## echA21 (Possible enoyl-CoA hydratase EchA21 (Enoyl hydrase) (Unsaturated acyl-CoA hydratase) (Crotonase)) in Mycobacterium tuberculosis

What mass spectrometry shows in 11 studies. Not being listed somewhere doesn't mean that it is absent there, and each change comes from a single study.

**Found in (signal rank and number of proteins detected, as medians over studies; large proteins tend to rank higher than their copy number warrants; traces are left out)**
* cultured cells; rank 190 of 2100 (10 studies, middle half 160 to 260)

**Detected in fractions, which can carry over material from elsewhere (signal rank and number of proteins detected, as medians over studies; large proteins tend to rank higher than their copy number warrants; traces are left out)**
* cultured cells, culture medium; rank 73 of 780 (1 study)

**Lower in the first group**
* culture filtrate of Mycobacterium tuberculosis clinical isolate S169 cultures | acid stress pH 4.5 vs pH 6.5 | 1.6x (n=3)